Title: TGGT1_254390 CRAL/TRIO domain-containing protein in Toxoplasma gondii

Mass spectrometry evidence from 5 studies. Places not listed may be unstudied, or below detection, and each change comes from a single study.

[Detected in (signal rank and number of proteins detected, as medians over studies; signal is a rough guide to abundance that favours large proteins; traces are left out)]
- tachyzoites — rank 980 of 4400 (3 studies, 770 to 1100)
- cultured cells — rank 960 of 2600 (1 study)

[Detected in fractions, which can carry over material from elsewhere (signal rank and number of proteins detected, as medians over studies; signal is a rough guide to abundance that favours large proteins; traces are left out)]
- tachyzoites, vesicle-depleted supernatant — rank 110 of 510 (1 study)